**Glycine max Thioredoxin domain-containing protein (LOC100305749)**

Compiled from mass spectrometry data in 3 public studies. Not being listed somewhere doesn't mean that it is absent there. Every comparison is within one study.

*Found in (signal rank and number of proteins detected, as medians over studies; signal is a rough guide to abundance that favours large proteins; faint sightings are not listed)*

  radicle — #1600 of 3100 (1 study)
  root — #3400 of 5500 (1 study)
  leaf — #3900 of 7200 (1 study)

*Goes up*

  roots including hypocotyl of 4-day-old soybean seedlings, cultivar Enrei; flooding (2 days) vs non-flooded, in wild type: 1.8× (n=3)